**BT_2006 (DUF4290 domain-containing protein) in Bacteroides thetaiotaomicron**

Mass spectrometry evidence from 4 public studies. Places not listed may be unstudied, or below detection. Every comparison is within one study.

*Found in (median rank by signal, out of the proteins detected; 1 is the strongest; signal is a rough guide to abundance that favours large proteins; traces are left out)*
  cultured cells: no. 600 of 2000 (3 studies, 540 to 720)
  cultured cells (Bacteroides thetaiotaomicron with Agathobacter rectalis): no. 670 of 2000 (1 study)

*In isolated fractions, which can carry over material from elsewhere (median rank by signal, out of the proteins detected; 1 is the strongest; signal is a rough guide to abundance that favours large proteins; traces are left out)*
  cultured cells, membranes: no. 580 of 3200 (1 study)